## PLOD3 – Procollagen-lysine,2-oxoglutarate 5-dioxygenase 3, Cavia porcellus

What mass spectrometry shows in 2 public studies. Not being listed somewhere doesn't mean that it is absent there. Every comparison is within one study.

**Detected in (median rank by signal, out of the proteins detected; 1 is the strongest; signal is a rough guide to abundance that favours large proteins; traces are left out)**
- sclera: #720 of 6100 (1 study)
- choroid: #1400 of 6700 (1 study)

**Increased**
- left ventricle free wall of guinea pig hearts; aortic constriction plus isoproterenol heart failure vs sham control: 1.4x (n=4)